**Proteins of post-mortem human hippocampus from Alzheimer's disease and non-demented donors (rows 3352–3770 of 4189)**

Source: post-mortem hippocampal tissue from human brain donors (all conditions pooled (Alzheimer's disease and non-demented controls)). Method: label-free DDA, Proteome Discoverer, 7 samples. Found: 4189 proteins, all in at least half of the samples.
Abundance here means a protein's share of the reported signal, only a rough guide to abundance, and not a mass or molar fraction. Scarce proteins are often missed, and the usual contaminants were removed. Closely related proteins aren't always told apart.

| Symbol | Share (ppm) |
| --- | --- |
| SLC25A20 | 4.8 |
| HOMER3 | 4.8 |
| PLP2 | 4.8 |
| OTUD7B | 4.8 |
| TRAPPC5 | 4.8 |
| VKORC1 | 4.8 |
| TRMT10C | 4.8 |
| TMEM177 | 4.8 |
| B3GAT3 | 4.8 |
| MPZ | 4.8 |
| MTMR6 | 4.8 |
| SQOR | 4.8 |
| NECTIN2 | 4.8 |
| ITM2C | 4.8 |
| SERPINF2 | 4.7 |
| TGFBI | 4.7 |
| PRUNE1 | 4.7 |
| UBR1 | 4.7 |
| SYNJ2BP | 4.7 |
| ACBD3 | 4.7 |
| PLAAT3 | 4.7 |
| MRPS22 | 4.7 |
| IGFBP5 | 4.7 |
| PNMA6F | 4.7 |
| HSPBP1 | 4.7 |
| PTPRK | 4.7 |
| TRMT112 | 4.7 |
| MRPL47 | 4.7 |
| AP3B1 | 4.7 |
| CDK5RAP3 | 4.7 |
| MIA3 | 4.7 |
| GABARAP | 4.7 |
| CTBP2 | 4.7 |
| TRIM46 | 4.7 |
| DENND10 | 4.7 |
| ADCY5 | 4.7 |
| CNK3/IPCEF1 | 4.7 |
| SMC3 | 4.6 |
| RAB33A | 4.6 |
| PML | 4.6 |
| MRPS27 | 4.6 |
| LGALS8 | 4.6 |
| SCO2 | 4.6 |
| CDC42EP2 | 4.6 |
| RBP7 | 4.6 |
| MRPS11 | 4.6 |
| SNRPA | 4.6 |
| YJEFN3 | 4.6 |
| DIRAS1 | 4.6 |
| PIK3R4 | 4.6 |
| AMDHD2 | 4.6 |
| TMEFF1 | 4.6 |
| RAP2C | 4.6 |
| ELN | 4.5 |
| DNAL1 | 4.5 |
| RTKN | 4.5 |
| SNRPF | 4.5 |
| FBXO44 | 4.5 |
| WDR81 | 4.5 |
| FKBP5 | 4.5 |
| SNRPB | 4.5 |
| SMARCC2 | 4.5 |
| SLC6A7 | 4.5 |
| GNG2 | 4.5 |
| PIK3C3 | 4.4 |
| ARFGAP3 | 4.4 |
| ARSB | 4.4 |
| TUBGCP6 | 4.4 |
| TYMP | 4.4 |
| RALGAPA1 | 4.4 |
| CLYBL | 4.4 |
| MMS19 | 4.4 |
| NEK7 | 4.4 |
| DIAPH1 | 4.4 |
| GRM7 | 4.4 |
| JUP | 4.4 |
| MYL9 | 4.4 |
| GPAA1 | 4.3 |
| SHOC2 | 4.3 |
| ARFGEF1 | 4.3 |
| ANKRD29 | 4.3 |
| PTGS1 | 4.3 |
| PNPLA8 | 4.3 |
| RNF170 | 4.3 |
| APOB | 4.3 |
| FAM114A2 | 4.3 |
| BRK1 | 4.3 |
| FCGBP | 4.3 |
| MX1 | 4.3 |
| DCAKD | 4.3 |
| RTL8C | 4.3 |
| PBDC1 | 4.3 |
| MAVS | 4.3 |
| HVCN1 | 4.3 |
| TCP11L1 | 4.3 |
| TMX4 | 4.3 |
| TBC1D13 | 4.3 |
| NFU1 | 4.2 |
| LZIC | 4.2 |
| GIMAP4 | 4.2 |
| DNASE2 | 4.2 |
| RENBP | 4.2 |
| PITPNC1 | 4.2 |
| IGF2R | 4.2 |
| PDLIM1 | 4.2 |
| G3BP1 | 4.2 |
| SHISA9 | 4.2 |
| PTTG1IP | 4.2 |
| CACNB3 | 4.2 |
| NUDT14 | 4.2 |
| SERPINH1 | 4.2 |
| LZTS1 | 4.2 |
| GIGYF2 | 4.2 |
| DCUN1D1 | 4.2 |
| CARTPT | 4.1 |
| COMMD9 | 4.1 |
| CCDC51 | 4.1 |
| NUFIP2 | 4.1 |
| MRPL12 | 4.1 |
| USP31 | 4.1 |
| TBC1D5 | 4.1 |
| SARM1 | 4.1 |
| IQSEC3 | 4.1 |
| SCN9A | 4.1 |
| RRM2B | 4.1 |
| RIMS3 | 4.1 |
| TP53I3 | 4 |
| LZTS2 | 4 |
| L3HYPDH | 4 |
| SART1 | 4 |
| LPCAT1 | 4 |
| OXSM | 4 |
| SESTD1 | 4 |
| FHIT | 4 |
| TM7SF2 | 4 |
| S1PR5 | 4 |
| CCDC28A | 4 |
| FBXL15 | 4 |
| STX17 | 4 |
| CMC1 | 4 |
| PHACTR3 | 4 |
| PLEKHO2 | 4 |
| CCDC47 | 4 |
| EIF1AD | 4 |
| PPP2R2C | 4 |
| HDAC2 | 4 |
| AGPAT1 | 4 |
| SVOP | 4 |
| TTPAL | 4 |
| PDS5B | 3.9 |
| MT-ND1 | 3.9 |
| IFIT3 | 3.9 |
| BORCS6 | 3.9 |
| SKIC8 | 3.9 |
| FCER1G | 3.9 |
| LPCAT2 | 3.9 |
| PLSCR1 | 3.9 |
| PIGS | 3.9 |
| GOLM2 | 3.9 |
| SDHAF4 | 3.9 |
| CYTH1 | 3.9 |
| CRPPA | 3.9 |
| FKBP1B | 3.9 |
| RUFY1 | 3.9 |
| BAALC | 3.8 |
| RPA3 | 3.8 |
| TMEM263 | 3.8 |
| CFHR1 | 3.8 |
| PLXDC2 | 3.8 |
| CES1 | 3.8 |
| SH3PXD2B | 3.8 |
| GPC4 | 3.8 |
| PPP6R3 | 3.8 |
| ERBIN | 3.8 |
| PRKAA2 | 3.8 |
| DNAJC3 | 3.8 |
| ANKRD17 | 3.8 |
| LRRC20 | 3.8 |
| RHBDD2 | 3.8 |
| NPNT | 3.8 |
| GADD45GIP1 | 3.7 |
| SLC4A2 | 3.7 |
| TIAL1 | 3.7 |
| ACSS2 | 3.7 |
| TNXB | 3.7 |
| TMLHE | 3.7 |
| EMILIN1 | 3.7 |
| RABL2B | 3.7 |
| MRPS16 | 3.7 |
| IMPACT | 3.7 |
| RTRAF | 3.7 |
| DES | 3.7 |
| LPGAT1 | 3.7 |
| ARL2 | 3.7 |
| HM13 | 3.7 |
| RPA1 | 3.7 |
| CTPS2 | 3.7 |
| UCHL5 | 3.7 |
| TRAPPC10 | 3.6 |
| DUSP15 | 3.6 |
| TCERG1 | 3.6 |
| TRIM9 | 3.6 |
| KCNMA1 | 3.6 |
| GOPC | 3.6 |
| PPP1R14C | 3.6 |
| SLC25A10 | 3.6 |
| RNF7 | 3.6 |
| RNF214 | 3.6 |
| THEM6 | 3.6 |
| CROCC | 3.6 |
| CACNG2 | 3.6 |
| PCDHGB6 | 3.6 |
| RBM41 | 3.6 |
| STARD7 | 3.6 |
| HLA-DRB1 | 3.6 |
| MRPS17 | 3.6 |
| LSM3 | 3.6 |
| SRP54 | 3.6 |
| ATP8A2 | 3.6 |
| SYT12 | 3.6 |
| SULT1A1 | 3.6 |
| BAG2 | 3.5 |
| NOVA1 | 3.5 |
| CDC42BPA | 3.5 |
| PBLD | 3.5 |
| BTN3A3 | 3.5 |
| ITGA2 | 3.5 |
| GAS2L1 | 3.5 |
| RIMOC1 | 3.5 |
| WASHC4 | 3.5 |
| MT-ND2 | 3.5 |
| COX7A1 | 3.5 |
| KIAA0930 | 3.5 |
| PABPC1L2A | 3.5 |
| SPATA33 | 3.5 |
| DPM1 | 3.5 |
| DHCR7 | 3.5 |
| AMT | 3.5 |
| ERAP1 | 3.5 |
| PPBP | 3.5 |
| MFGE8 | 3.5 |
| CHGA | 3.5 |
| TSTD1 | 3.4 |
| ARHGAP26 | 3.4 |
| TRAPPC11 | 3.4 |
| AHSG | 3.4 |
| SBSPON | 3.4 |
| HTR1A | 3.4 |
| C9 | 3.4 |
| DUSP23 | 3.4 |
| ARMC6 | 3.4 |
| PPIH | 3.4 |
| MRPL2 | 3.4 |
| DACT3 | 3.4 |
| PDLIM7 | 3.4 |
| MOB4 | 3.4 |
| DPP9 | 3.4 |
| TSPAN15 | 3.4 |
| ABCB1 | 3.4 |
| GRAMD2B | 3.4 |
| RELA | 3.4 |
| IGSF11 | 3.4 |
| KHDRBS3 | 3.4 |
| CPNE8 | 3.4 |
| TENM4 | 3.3 |
| LRFN1 | 3.3 |
| SPOCK1 | 3.3 |
| LETMD1 | 3.3 |
| LYZ | 3.3 |
| HNRNPF | 3.3 |
| TTYH2 | 3.3 |
| TSC22D1 | 3.3 |
| TRIP6 | 3.3 |
| SRSF10 | 3.3 |
| RPS6KA5 | 3.3 |
| SLC38A2 | 3.3 |
| DHRS11 | 3.3 |
| SLC41A3 | 3.3 |
| TAOK2 | 3.3 |
| ABHD17B | 3.3 |
| NOS1 | 3.3 |
| PPTC7 | 3.3 |
| LRIG1 | 3.3 |
| HSPA13 | 3.3 |
| GLYR1 | 3.3 |
| CLMN | 3.3 |
| EMC4 | 3.2 |
| PRKAG2 | 3.2 |
| TARS3 | 3.2 |
| VWA8 | 3.2 |
| ITIH2 | 3.2 |
| CCDC25 | 3.2 |
| PCDH17 | 3.2 |
| CLIP3 | 3.2 |
| MRPL16 | 3.2 |
| NCK1 | 3.2 |
| METAP1 | 3.2 |
| NUBP1 | 3.2 |
| OSBPL6 | 3.2 |
| BST2 | 3.2 |
| GABRB2 | 3.2 |
| TUBA3D | 3.2 |
| STAU2 | 3.2 |
| GPRIN3 | 3.2 |
| USP19 | 3.2 |
| PTPRG | 3.2 |
| SRSF5 | 3.2 |
| ANO2 | 3.2 |
| SLC25A36 | 3.2 |
| SPCS2 | 3.2 |
| DCAF7 | 3.2 |
| DGKI | 3.1 |
| ATG4B | 3.1 |
| CDH11 | 3.1 |
| CYBA | 3.1 |
| PITPNM1 | 3.1 |
| BTN2A1 | 3.1 |
| ERMP1 | 3.1 |
| STAU1 | 3.1 |
| RAB13 | 3.1 |
| C2orf72 | 3.1 |
| PRPF8 | 3.1 |
| MT-ND4 | 3.1 |
| UNC119 | 3.1 |
| FGD4 | 3.1 |
| SMU1 | 3.1 |
| RNMT | 3.1 |
| SRP19 | 3.1 |
| U2AF2 | 3.1 |
| PIK3R2 | 3.1 |
| MAN2C1 | 3.1 |
| RTN4IP1 | 3.1 |
| TMED9 | 3.1 |
| PCDH19 | 3.1 |
| INPPL1 | 3.1 |
| VASP | 3 |
| FRMD4A | 3 |
| ZPR1 | 3 |
| MIX23 | 3 |
| CTTNBP2 | 3 |
| HACE1 | 3 |
| HDGFL2 | 3 |
| TMEM9B | 3 |
| GCAT | 3 |
| MON2 | 3 |
| EMC6 | 3 |
| POMGNT2 | 3 |
| MRPL40 | 3 |
| MOXD1 | 3 |
| IFIT1 | 3 |
| LRFN3 | 3 |
| TANGO2 | 3 |
| PNN | 3 |
| ZFPL1 | 3 |
| GALE | 3 |
| ARMC8 | 3 |
| PCYOX1L | 3 |
| ARF1 | 3 |
| UNK | 3 |
| NRXN2 | 3 |
| NHLRC2 | 3 |
| ZFYVE1 | 2.9 |
| SUPV3L1 | 2.9 |
| MAP2K7 | 2.9 |
| LAMP5 | 2.9 |
| CADPS2 | 2.9 |
| GOLM1 | 2.9 |
| OSCP1 | 2.9 |
| MAPK9 | 2.9 |
| CHP1 | 2.9 |
| FIBP | 2.9 |
| SCN8A | 2.9 |
| GPT | 2.9 |
| BZW1 | 2.9 |
| MRPS31 | 2.9 |
| MRPS23 | 2.9 |
| C1S | 2.9 |
| NDP | 2.9 |
| TIAM1 | 2.9 |
| DCTD | 2.9 |
| SLC39A12 | 2.9 |
| DENND4B | 2.9 |
| RRAS2 | 2.9 |
| HAX1 | 2.9 |
| SGCD | 2.8 |
| ERGIC1 | 2.8 |
| TIMP3 | 2.8 |
| MRPS7 | 2.8 |
| PIK3R1 | 2.8 |
| MICALL1 | 2.8 |
| MAP4K3 | 2.8 |
| AAMP | 2.8 |
| TESC | 2.8 |
| FAM210A | 2.8 |
| CYP27A1 | 2.8 |
| SACS | 2.8 |
| COQ5 | 2.8 |
| ARIH1 | 2.8 |
| RBM25 | 2.8 |
| IGKV2-40 | 2.8 |
| EVI5L | 2.8 |
| RAD50 | 2.8 |
| ABCF1 | 2.8 |
| YIF1B | 2.8 |
| CHID1 | 2.8 |
| ATG16L1 | 2.8 |
| STK11 | 2.8 |
| GNPDA2 | 2.8 |
| NPDC1 | 2.8 |
| PGGT1B | 2.8 |
| PJA2 | 2.8 |
| PLEKHA1 | 2.8 |
| RBM39 | 2.8 |
| PTPRT | 2.8 |
| RER1 | 2.8 |
| BSDC1 | 2.7 |
| IGKV3-15 | 2.7 |
| DERL1 | 2.7 |
| THBS1 | 2.7 |